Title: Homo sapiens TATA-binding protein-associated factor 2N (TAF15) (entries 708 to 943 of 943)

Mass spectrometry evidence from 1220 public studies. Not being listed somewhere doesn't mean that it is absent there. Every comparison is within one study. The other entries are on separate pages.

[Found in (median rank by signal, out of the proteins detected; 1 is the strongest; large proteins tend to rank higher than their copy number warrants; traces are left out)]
- colon goblet cells | #3500 of 6800 (1 study)
- aortic smooth muscle cells | #3100 of 5300 (1 study)
- A673 cells | #3400 of 5900 (2 studies, 2900 to 3900)
- intestinal epithelial cell monolayers | #3300 of 5500 (1 study)
- ovarian clear cell carcinoma cells | #3500 of 6100 (1 study)
- white matter | #3700 of 6900 (1 study)
- heart left ventricle | #3300 of 5500 (3 studies, 1100 to 3600)
- MDA-MB-231-LM2 cells | #3400 of 5600 (1 study)
- OECM-1 cells | #3800 of 6700 (1 study)
- iPSC-derived midbrain progenitor cells | #3800 of 6700 (1 study)
- UM-UC-3 cells | #3400 of 5200 (1 study)
- NT2-D1 cells | #3300 of 4800 (1 study)
- PNT1A cells | #3500 of 5300 (1 study)
- skin organoid epidermis | #4100 of 7100 (1 study)
- Huh7 cells (Homo sapiens with MERS coronavirus) | #4100 of 6900 (1 study)
- SaOS-2 cells | #4400 of 7000 (1 study)
- intestinal organoid monolayers (Homo sapiens with microbial community) | #4300 of 6300 (1 study)
- NCI-H660 cells | #6200 of 9500 (1 study)

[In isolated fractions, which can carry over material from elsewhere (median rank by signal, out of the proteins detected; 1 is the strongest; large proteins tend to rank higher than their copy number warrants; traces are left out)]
- HEK293F cells, nucleus | #61 of 5100 (1 study)
- REH cells, nucleus | #51 of 1400 (1 study)
- HEK293 cells, exported nanoparticle-condensate complexes | #76 of 2500 (1 study)
- HL-60 cells, nucleus | #72 of 1900 (1 study)
- SU-DHL-5 cells, chromatin | #130 of 3400 (1 study)
- HEK293T cells, FUS droplets | #110 of 2400 (1 study)
- ASC52telo cells, extracellular vesicles | #160 of 3700 (1 study)
- Jurkat cells, nucleus | #120 of 1900 (1 study)
- HEK293 cells, nucleus | #97 of 1200 (1 study)
- Expi293F cells, extracellular vesicles | #160 of 2900 (1 study)
- Huh7 cells, nucleus | #200 of 4200 (1 study)
- KBM-7 cells, chromatin | #180 of 3200 (1 study)
- A549 cells, nucleus | #140 of 1500 (1 study)
- U2OS cells, nucleus | #190 of 2300 (2 studies, 93 to 280)
- HCT116 cells, nucleoli | #120 of 970 (1 study)
- engineered vascular tissue, ECM-enriched extract (guanidine) | #360 of 7800 (1 study)
- fibroblasts, nucleus (Homo sapiens with Murine respirovirus) | #340 of 6600 (1 study)
- fibroblasts, nucleus | #360 of 6600 (1 study)
- H1299 cells, nuclear inclusions | #260 of 3300 (1 study)
- K562 cells, lysosomes | #280 of 3700 (1 study)
- HCT116 cells, nucleus | #290 of 3100 (2 studies, 93 to 490)
- MDA-MB-231 cells, nucleus | #370 of 4600 (1 study)
- HEK293 cells, Sarkosyl-soluble fraction | #330 of 3300 (1 study)
- brain microvascular endothelial cells, culture medium | #250 of 1700 (1 study)
- engineered vascular tissue, soluble extract | #610 of 8100 (1 study)
- rhabdomyosarcoma cells, membranes | #470 of 4500 (1 study)
- MDS-L cells, nucleus | #370 of 2400 (1 study)
- LS1034 cells, culture medium | #640 of 5700 (1 study)
- MEG-01 cells, secretome | #420 of 2300 (1 study)
- NCI-H358 tumoroids, extracellular matrix extract | #450 of 2500 (1 study)
- blood plasma, extracellular vesicles | #280 of 930 (1 study)
- HCT116 cells, culture medium | #480 of 2500 (1 study)
- liver, low-speed pellet | #590 of 3600 (1 study)
- H522 cells, culture medium | #350 of 1300 (1 study)
- Jurkat cells, extracellular vesicles | #680 of 4600 (1 study)
- HCT116 cells, cytoplasm | #620 of 3200 (1 study)
- HAP1 cells, nucleus | #540 of 2400 (1 study)
- K562 cells, lysosomal insoluble fraction | #680 of 3600 (1 study)
- 3D bone model, culture medium | #560 of 2300 (1 study)
- PANC-1 cells, culture medium | #630 of 2800 (1 study)
- iPSC-derived astrocytes, culture medium | #680 of 3100 (1 study)
- RPE1 cells, chromatin | #820 of 4600 (1 study)
- COLO 205 cells, extracellular vesicles | #570 of 2100 (1 study)
- HEK293 cells, nucleoplasm | #790 of 3700 (2 studies, 600 to 990)
- kidney organoids, extracellular matrix | #780 of 3500 (1 study)
- HCT116 cells, membranes | #880 of 3800 (1 study)
- KE-37 cells, centrosomes | #810 of 3000 (1 study)
- pancreatic ductal adenocarcinoma cells, secretome | #820 of 3100 (1 study)
- kidney organoids, cellular fraction | #980 of 4100 (1 study)
- colorectal cancer cell lines, culture medium | #990 of 4100 (1 study)
- NCCIT cells, membranes | #940 of 3400 (1 study)
- SW480 cells, culture medium | #1200 of 5100 (1 study)
- HBEC34-KT cells, culture medium | #1200 of 5000 (1 study)
- MDA-MB-231 cells, cytosol | #1200 of 4200 (1 study)
- pancreatic cancer cell lines, culture medium | #1200 of 4100 (1 study)
- HEK293T cells, microsomes | #1600 of 6400 (1 study)
- HEK293F cells, cytoplasm | #1600 of 5700 (1 study)
- IMR-90 cells, insoluble fraction | #1900 of 7300 (1 study)

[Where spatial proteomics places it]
- nucleus | U2OS cells, NCI-H1568 cells, NCI-H1975 cells, NCI-H2009 cells, NCI-H727 cells, HEK293 cells, SGBS preadipocytes, THP-1 cells, CFBE41o- cells

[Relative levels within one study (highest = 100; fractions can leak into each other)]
- prostate cancer cell lines 100, haematopoietic and lymphoid cancer cell lines 95, bone cancer cell lines 69, urinary tract cancer cells 68, down to pleura cancer cell lines 35
- T47D cells 100, HCC38 cells 97, HCC1143 cells 88, CAL-51 cells 73, down to HCC1419 cells 36
- HT-29 cells 100, induced pluripotent stem cells 64, RKO cells 42
- RS4;11 cells 100, KG-1 cells 87, Kasumi-1 cells 87, SET-2 cells 85, down to OCI-AML3 cells 28
- NUGC cells 100, MKN cells 83, HFE cells 35
- pelvis 100, vertebra 48, skull 43
- stromal vascular fraction 100, white adipose tissue 89, adipocytes 47
- HuH-1 cells 100, Hep3B cells 100, HuH-6 cells 94, HLE cells 86, down to SNU-387 cells 37
- K562 cells 100, NCI-H2030 cells 88, A431 cells 73, LPS141 cells 59, down to MCF7 cells 40
- colorectal cancer cell lines culture medium 100, pancreatic cancer cell lines culture medium 79, lung cancer cell lines culture medium 71, cancer-associated fibroblasts culture medium 53
- Panc 10.05 cells 100, SW1990 cells 100, AsPC-1 cells 85, MIA PaCa-2 cells 71, down to HPAC cells 29
- HEK293 cells 100, LNCaP cells 25, A549 cells 19, Jurkat cells 15, down to HepG2 cells 4
- HuH-1 cells 100, Hep3B cells 99, Huh-6 cells 94, HLE cells 86, down to PH5CM-LTb1 cells 31
- pancreatic stellate cells 100, PANC-1 and stellate cell co-culture 35, PANC-1 cells 29
- JHOC-5 cells 100, IGROV1 cells 88, ES-2 cells 61, SK-OV-3 cells 57, down to KURAMOCHI cells 22
- fractions of HEK293T cells: whole 100, microsomes 75, REEP5-positive ER membrane vesicles 21
- fractions of HEK293T cells: whole 100, microsomes 75, SEC61b-positive ER membrane vesicles 38

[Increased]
- SARS-CoV-2 infection vs mock — primary human brain astrocytes cultured from healthy cortical tissue — 1.5-fold (n=3)
- HIV-1 and SARS-CoV-2 co-infection vs mock — primary human brain astrocytes cultured from healthy cortical tissue — 1.6-fold (n=3)
- paraquat (100 µM, 24 h) vs untreated — primary human brain microvascular endothelial cells — 5.3-fold (n=3)
- 50 µM morphine (24 h) vs untreated — extracellular vesicles released by primary human brain microvascular endothelial cells grown in culture — 2.6-fold (n=3)
- 100 µM morphine (24 h) vs untreated — extracellular vesicles released by primary human brain microvascular endothelial cells grown in culture — 2.8-fold (n=3)
- triple-negative breast tumor vs matched adjacent non-tumor tissue — surgically resected breast tissue from patients with triple-negative breast cancer — 2-fold (n=9)
- cysteine vs untreated — human cultured cells — 1.9-fold (n=3)
- embryoid bodies vs iPSCs — embryoid bodies differentiated from human hi12 iPSCs vs human hi12 induced pluripotent stem cells — 1.3-fold (n=3)
- CSC-enriched spheroids in serum-free 3D culture vs adherent parental cells in serum-containing medium — human HCT116 colorectal cancer cells — 3.5-fold (n=3)
- Httex1 72Q vs Httex1 16Q — urea-soluble insoluble fraction of human HEK293 cells transfected with huntingtin exon 1 constructs — 5.8-fold (n=3)
- Httex1 72Q-GFP vs GFP alone — urea-soluble insoluble fraction of human HEK293 cells transfected with huntingtin exon 1 constructs — 3.3-fold (n=3)
- 9 days of differentiation vs undifferentiated iPSCs — human iPSC-derived NGN2-induced glial-free excitatory neurons (igNeurons) differentiated from iPSCs — 3.3-fold (n=3)
- day 40 neurons vs undifferentiated iPSCs — human iPSC-derived NGN2-induced glial-free excitatory neurons (igNeurons) differentiated from iPSCs — 1.6-fold (n=3)
- iPSC 201B7 vs parental dermal fibroblasts — human induced pluripotent stem cells 201B7 vs human dermal fibroblasts HDF1388 in culture — 2.1-fold (n=3)
- day 7 of neuronal differentiation vs undifferentiated iPSCs — human KOLF2.1J iPSCs differentiated into neurons in culture — 1.8-fold (n=5)
- day 10 of neuronal differentiation vs undifferentiated iPSCs — human KOLF2.1J iPSCs differentiated into neurons in culture — 2.3-fold (n=5)
- day 14 of neuronal differentiation vs undifferentiated iPSCs — human KOLF2.1J iPSCs differentiated into neurons in culture — 2.9-fold (n=5)
- day 21 of neuronal differentiation vs undifferentiated iPSCs — human KOLF2.1J iPSCs differentiated into neurons in culture — 1.9-fold (n=5)
- day 28 of neuronal differentiation vs undifferentiated iPSCs — human KOLF2.1J iPSCs differentiated into neurons in culture — 1.7-fold (n=5)
- hepatocellular carcinoma tumor vs adjacent non-tumor tissue — liver tissue from patients with hepatocellular carcinoma — 1.8-fold (n=124)
- day 15 of differentiation vs day 0, wild type — human LUHMES cells differentiated towards neurons in culture — 1.5-fold (n=3)
- large cell neuroendocrine carcinoma vs adenocarcinoma — early-stage non-small cell lung cancer tumours — 1.3-fold (n=10)
- wild-type COX4I1 cDNA vs empty vector — mitochondria isolated from COX4I1-knockout human MOLM-13 leukemia cells — 1.4-fold (n=3)
- compound T (48 h) vs DMSO — human NCI-H660 cells — 2.2-fold (n=3)
- acinar cell carcinoma vs normal — formalin-fixed paraffin-embedded pancreas tissue from people — 2.2-fold (n=9)
- pancreatoblastoma vs normal — formalin-fixed paraffin-embedded pancreas tissue from people — 2.2-fold (n=9)
- 48 h after enzymatic dissociation vs undissociated monolayer — human induced pluripotent stem cell-derived retinal pigment epithelium monolayers — 1.5-fold (n=3)
- synovial sarcoma vs undifferentiated pleomorphic sarcoma — formalin-fixed paraffin-embedded soft tissue sarcoma tumours from patients — 2.4-fold (n=8)
- FB23-2 (8 µM, 24 h) vs DMSO — patient-derived SU-DIPGXIII diffuse midline glioma cells — 2.3-fold (n=3)
- MZ1-resistant vs parental — human SUM159 breast cancer cells — 2.1-fold (n=4)
- oxaliplatin vs untreated, both with OGT knockdown — human SW620 colorectal cancer cells — 1.8-fold (n=3)
- SW620 vs SW480 cells — human SW620 colorectal adenocarcinoma cells vs human SW480 colorectal adenocarcinoma cells — 1.6-fold (n=3)
- Sertoli cell only syndrome vs obstructive azoospermia with normal spermatogenesis — formalin-fixed paraffin-embedded testis biopsies from men with azoospermia — 2.7-fold (n=9)
- H2O2 (60 min) vs untreated — chromatin fraction of human U2OS cells — 1.8-fold (n=4)

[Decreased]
- 22Rv1 prostate cancer cells vs benign RWPE-1 cells, both in MEM — human 22Rv1 prostate cancer cells vs human RWPE-1 benign prostate epithelial cells — 2.4-fold (n=3)
- EBV infection (4 days) vs uninfected — primary B cells isolated from human peripheral blood and cultured — 1.3-fold (n=3)
- EBV infection (14 days) vs uninfected — primary B cells isolated from human peripheral blood and cultured — 1.3-fold (n=3)
- EBV infection (28 days) vs uninfected — primary B cells isolated from human peripheral blood and cultured — 1.4-fold (n=3)
- cortical organoids (BrainPhys medium) vs undifferentiated iPSCs — 10-week cortical organoids differentiated from human induced pluripotent stem cells vs human induced pluripotent stem cells (UCLiOO017-A-1 line) — 2.3-fold (n=3)
- 120 days of differentiation vs undifferentiated stem cells — human neocortex-derived neuroepithelial stem cell cultures — 2.2-fold (n=2)
- V8 protease (24 h) vs vehicle control — culture medium of human HaCaT keratinocytes — 4-fold (n=5)
- gefitinib-resistant HCC827/GR vs parental HCC827 — human HCC827 lung adenocarcinoma cells — 2.1-fold (n=3)
- miR-195-5p mimic vs negative control mimic — human HCT116 colorectal cancer cells — 1.6-fold (n=3)
- miR-497-5p mimic vs negative control mimic — human HCT116 colorectal cancer cells — 1.6-fold (n=3)
- ATPAF1, ATPAF2 and FMC1 triple knockout vs wild type — mitoplasts from human HEK293 cells — 1.5-fold (n=2)
- MG132 vs DMSO in cysteine-free medium — human HEK293T cells — 1.7-fold (n=4)
- day 12 of HC3X differentiation vs day 0 undifferentiated — human induced pluripotent stem cells undergoing hepatogenic differentiation — 1.7-fold (n=4)
- day 20 of HC3X differentiation vs day 0 undifferentiated — human induced pluripotent stem cells undergoing hepatogenic differentiation — 1.9-fold (n=4)
- ATRA (10 µM, 72 h) vs no ATRA, wild type — human HL-60 cells — 3.3-fold (n=2)
- MERS-CoV infection (24 h) vs mock — human Huh7 hepatoma cells — 1.5-fold (n=3)
- Ngn2-induced neurons (18 days) vs hiPSCs — human hiPSC-derived Ngn2-induced neurons vs human hiPSCs — 1.8-fold (n=2)
- day 7 of neuronal induction vs undifferentiated iPSCs — human iPSC-derived cells carrying doxycycline-inducible NGN2, cultured feeder-free — 2.1-fold (n=3)
- day 14 of neuronal induction vs undifferentiated iPSCs — human iPSC-derived cells carrying doxycycline-inducible NGN2, cultured feeder-free — 2.3-fold (n=3)
- day 60 vs day 5 of maturation, cTnC D65A mutant — human iPSC-derived cardiomyocytes — 2-fold (n=3)
- day 21 of differentiation vs day 0 iPSCs — human Ff-I01 iPSCs differentiated into hepatocyte-like cells in 2D culture — 2.1-fold (n=3)
- chronic BRAF-inhibitor resistant vs parental, both DMSO-treated — human K029A melanoma cells — 1.3-fold (n=3)
- MYLIP knockdown vs non-targeting control — lysosomes isolated by Lyso-IP from human K562 CRISPRi cells (total lysosomal extract) — 1.8-fold (n=3)
- ATP6V1E1 knockdown vs non-targeting control — lysosomes isolated by Lyso-IP from human K562 CRISPRi cells (total lysosomal extract) — 3-fold (n=3)
- imatinib-resistant ImR vs parental K562, both drug-free — human K562 chronic myeloid leukemia cells and their imatinib-resistant derivative ImR — 1.5-fold (n=4)
- LNCaP prostate cancer cells vs benign RWPE-1 cells, both in MEM — human LNCaP prostate cancer cells vs human RWPE-1 benign prostate epithelial cells — 2-fold (n=3)
- M1 macrophages vs monocytes — monocyte-derived myeloid cells from healthy human blood donors vs monocytes from healthy human blood donors — 3.3-fold (n=3)
- M2 macrophages vs monocytes — monocyte-derived myeloid cells from healthy human blood donors vs monocytes from healthy human blood donors — 3.3-fold (n=3)
- palbociclib (7 days) vs DMSO, in serum-containing medium — human MDA-MB-231 breast cancer cells — 1.8-fold (n=2)
- palbociclib (7 days) vs DMSO, serum-free medium for the last 24 h — human MDA-MB-231 breast cancer cells — 1.5-fold (n=3)
- palbociclib (7 days) vs DMSO — serum-free culture medium of human MDA-MB-231 breast cancer cells — 1.6-fold (n=3)
- day 59 duct-like organoids vs day 13 pancreatic progenitors — pancreatic cells differentiated in vitro from human embryonic stem cell line HUES8 — 1.3-fold (n=3)
- PC3 prostate cancer cells vs benign RWPE-1 cells, both in MEM — human PC3 prostate cancer cells vs human RWPE-1 benign prostate epithelial cells — 2.7-fold (n=3)
- JNJ-64619178 plus indisulam (96 h) vs DMSO — human PSN1 pancreatic cancer cells — 1.6-fold (n=8)
- day 8 vs day 0 of neuronal induction, 2D culture — human ReNcell neural stem cells differentiated into neurons — 1.5-fold (n=2)
- day 18 vs day 0 of neuronal induction, 2D culture — human ReNcell neural stem cells differentiated into neurons — 1.8-fold (n=2)
- day 3 vs day 0 of neuronal induction, 3D culture — human ReNcell neural stem cells differentiated into neurons — 1.4-fold (n=2)
- day 8 vs day 0 of neuronal induction, 3D culture — human ReNcell neural stem cells differentiated into neurons — 2.1-fold (n=2)
- day 18 vs day 0 of neuronal induction, 3D culture — human ReNcell neural stem cells differentiated into neurons — 2.9-fold (n=2)
- ST8Sia2 siRNA silencing vs transfection reagent alone, both infected with T. cruzi — human SH-SY5Y neuroblastoma cells infected with Trypanosoma cruzi — 2.4-fold (n=3)
- 2 days after wounding vs 1 day after wounding — full-thickness skin biopsies from leg wounds of healthy older adults — 1.4-fold (n=14)
- Semliki Forest virus infection vs mock — human THP-1 cells — 1.7-fold (n=4)
- DON vs untreated — human U937 promonocytic cells — 1.5-fold (n=3)
- DON plus prostratin vs untreated — human U937 promonocytic cells — 1.6-fold (n=3)
- reconditioning with whole blood vs decellularized — tissue-engineered human veins — 1.5-fold (n=15)
- aging vs control — human WI-38 fibroblast cells — 2-fold

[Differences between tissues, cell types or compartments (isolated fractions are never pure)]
- late vs early endosomes, infected without amphotericin B — Homo sapiens A549 cells — 3.1-fold lower (n=3)
- primary adipocytes vs stromal vascular fraction — Homo sapiens — 2-fold lower (n=7)
- density fraction 7 (mitochondria-enriched EVs) vs fraction 4 (endo-lysosomal-enriched EVs) — extracellular vesicles isolated by density gradient from postmortem brain tissue of individuals with Alzheimer's disease — 2.1-fold lower (n=8)
- CAF secretome vs colorectal cancer cell secretome — Homo sapiens culture medium — 1.8-fold lower (n=9)
- nucleus vs cytosol, resting cells — Homo sapiens CD4+ T cells — 4.6-fold higher (n=3)
- nucleus vs cytoplasm in mock-infected cells — Homo sapiens cultured cells — 53-fold higher (n=4)
- cultured fibroblasts vs cultured keratinocytes — Homo sapiens — 3.5-fold lower (n=5)
- foreskin fibroblasts vs H9 embryonic stem cells — Homo sapiens — 1.5-fold lower (n=3)
- foreskin fibroblasts vs HS980 embryonic stem cells — Homo sapiens — 1.4-fold lower (n=3)
- nuclear fraction vs cytoplasmic fraction — Homo sapiens HEK293F cells — 42-fold higher (n=4)
- microsomes vs cell lysate — human HEK293T cells expressing cleavable epitope-tagged REEP5 — 1.4-fold lower (n=3)
- HepG2 cells vs PH5CH hepatocytes — Homo sapiens — 1.5-fold higher (n=3)
- HLE cells vs PH5CH hepatocytes — Homo sapiens — 1.9-fold higher (n=3)
- HT-29 cells vs iPSCs — Homo sapiens — 1.6-fold higher (n=3)
- neurites vs somata, wild-type ZNF804A — Homo sapiens iPSC-derived cortical neurons — 1.7-fold lower (n=5)
- 100,000 g pellet vs 10,000 g pellet — extracellular vesicles from conditioned medium of human Jurkat cells — 18-fold lower (n=3)
- KURAMOCHI vs OVSAHO cells — Homo sapiens — 1.5-fold lower (n=6)
- KURAMOCHI vs NIHOVCAR3 cells — Homo sapiens — 2.2-fold lower (n=6)
- PC3 vs 22RV1 cells, both vehicle controls in full medium — Homo sapiens — 3.4-fold lower (n=2)
- RKO cells vs iPSCs — Homo sapiens — 1.5-fold lower (n=3)
- RS4;11 B-ALL cells vs EBV B lymphoblastoid cells — Homo sapiens cell surface — 3.5-fold higher (n=3)
- skull vs pelvis — Homo sapiens — 2.4-fold lower (n=15)
- small membrane-bound remnants vs cell lysate — human SW620 colorectal cancer cells — 1.6-fold higher (n=3)

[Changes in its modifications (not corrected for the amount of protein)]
- S180 phosphorylation (Q92804): vvDD-IL2 vaccinia virus infection vs mock — human PANC-1 pancreatic carcinoma cells — 1.8-fold higher (n=4)
- S180 phosphorylation (Q92804): USP7 inhibitor (2 h) vs untreated — human retinal pigment epithelial cells — 1.4-fold lower (n=3)
- S180 phosphorylation (Q92804): USP7 inhibitor (4 h) vs untreated — human retinal pigment epithelial cells — 1.5-fold lower (n=2)
- S180 phosphorylation (Q92804): DYRK1A(WT)-SFB overexpression vs parental — human RPE-1 retinal pigment epithelial cells — 2.5-fold lower (n=4)
- S180 phosphorylation (Q92804): kinase-dead DYRK1A(K188R)-SFB vs wild-type DYRK1A-SFB overexpression — human RPE-1 retinal pigment epithelial cells — 2-fold higher (n=4)
- S226 phosphorylation (Q92804): USP7 inhibitor (2 h) vs untreated — human retinal pigment epithelial cells — 1.4-fold lower (n=3)
- S226 phosphorylation (Q92804): USP7 inhibitor (4 h) vs untreated — human retinal pigment epithelial cells — 1.9-fold lower (n=2)
- S226 phosphorylation (Q92804): okadaic acid vs untreated — human retinal pigment epithelial cells — 1.5-fold higher (n=3)
- S226 phosphorylation (Q92804): 2 µM rosiglitazone vs solvent control — differentiated human SGBS adipocytes at day 12 — 1.8-fold higher (n=4)
- S226 phosphorylation (Q92804): DYRK1A knockdown (doxycycline 72 h) vs same cells without doxycycline — human U251 glioblastoma cells carrying doxycycline-inducible shRNA — 32-fold lower (n=4)
- S228 phosphorylation (Q92804): USP7 inhibitor (2 h) vs untreated — human retinal pigment epithelial cells — 1.4-fold lower (n=3)
- S228 phosphorylation (Q92804): USP7 inhibitor (4 h) vs untreated — human retinal pigment epithelial cells — 1.6-fold lower (n=2)
- S228 phosphorylation (Q92804): okadaic acid vs untreated — human retinal pigment epithelial cells — 1.5-fold higher (n=3)
- S289 phosphorylation (Q92804): 10% serum (10 min) vs untreated — human HaCaT cells — 2.1-fold higher (n=4)
- S289 phosphorylation (Q92804): 10% serum (10 min) vs untreated — human MIA PaCa-2 cells — 1.7-fold higher (n=4)
- S289 phosphorylation (Q92804): DYRK1A(WT)-SFB overexpression vs parental — human RPE-1 retinal pigment epithelial cells — 1.4-fold lower (n=4)
- S295 phosphorylation (Q92804): 30 min anti-IgM stimulation vs unstimulated, both with DMSO solvent — human BL-2 Burkitt lymphoma cells — 1.8-fold higher (n=2)
- S295 phosphorylation (Q92804): 10% serum (10 min) vs untreated — human DLD-1 cells — 130-fold higher (n=4)
- S355 phosphorylation (Q92804): 10% serum (10 min) vs untreated — human DLD-1 cells — 5.7-fold lower (n=4)
- S375 phosphorylation (Q92804): 30 min anti-IgM stimulation vs unstimulated, both with DMSO solvent — human BL-2 Burkitt lymphoma cells — 2.8-fold higher (n=2)
- S375 phosphorylation (Q92804): 10% serum (10 min) vs untreated — human HaCaT cells — 6-fold higher (n=4)
- S375 phosphorylation (Q92804): additional 10% serum (10 min) vs untreated — human SU-DHL-4 cells — 2.1-fold higher (n=4)
- S432 phosphorylation (Q92804): okadaic acid vs untreated — human retinal pigment epithelial cells — 3.5-fold higher (n=3)
- S432 phosphorylation (Q92804): DYRK1A(WT)-SFB overexpression vs parental — human RPE-1 retinal pigment epithelial cells — 1.7-fold lower (n=4)
- S432 phosphorylation (Q92804): kinase-dead DYRK1A(K188R)-SFB vs wild-type DYRK1A-SFB overexpression — human RPE-1 retinal pigment epithelial cells — 1.7-fold higher (n=4)
- S433 phosphorylation (Q92804): 30 min anti-IgM stimulation vs unstimulated, both with DMSO solvent — human BL-2 Burkitt lymphoma cells — 1.7-fold lower (n=2)
- S438 phosphorylation (Q92804): MRTX1257 (24 h) vs DMSO — human NCI-H358 lung cancer cells — 1.9-fold lower (n=4)
- S438 phosphorylation (Q92804): MRTX1257 (24 h) vs DMSO — human MIA PaCa-2 pancreatic cancer cells — 1.8-fold lower (n=4)
- S438 phosphorylation (Q92804): cisplatin for 24 h vs untreated, V5 control cells — human OVCAR5 ovarian cancer cells — quantified only in V5 untreated (n=4)
- S438 phosphorylation (Q92804): cisplatin for 24 h vs untreated, V5-CT45 cells — human OVCAR5 ovarian cancer cells — quantified only in CT45 untreated (n=4)
- S438 phosphorylation (Q92804): vvDD-IL2 vaccinia virus infection vs mock — human PANC-1 pancreatic carcinoma cells — 1.4-fold higher (n=4)
- S438 phosphorylation (Q92804): USP7 inhibitor (2 h) vs untreated — human retinal pigment epithelial cells — 1.4-fold lower (n=3)
- S438 phosphorylation (Q92804): USP7 inhibitor (4 h) vs untreated — human retinal pigment epithelial cells — 1.4-fold lower (n=2)
- S438 phosphorylation (Q92804): okadaic acid vs untreated — human retinal pigment epithelial cells — 1.4-fold higher (n=3)
- S438 phosphorylation (Q92804): DYRK1B-SFB overexpression (doxycycline, 36 h) vs DYRK1B control line — human RPE1 epithelial cells — 2.4-fold lower (n=2)
- S438 phosphorylation (Q92804): MRTX1257 (24 h) vs DMSO — human SW837 colorectal cancer cells — 1.8-fold lower (n=4)
- S442 phosphorylation (Q92804): vvDD-IL2 vaccinia virus infection vs mock — human PANC-1 pancreatic carcinoma cells — 2.1-fold higher (n=4)
- S97 phosphorylation (Q92804): vvDD-IL2 vaccinia virus infection vs mock — human PANC-1 pancreatic carcinoma cells — 1.4-fold higher (n=4)
- S97 phosphorylation (Q92804): DYRK1B-SFB overexpression (doxycycline, 36 h) vs DYRK1B control line — human RPE1 epithelial cells — 1.9-fold higher (n=2)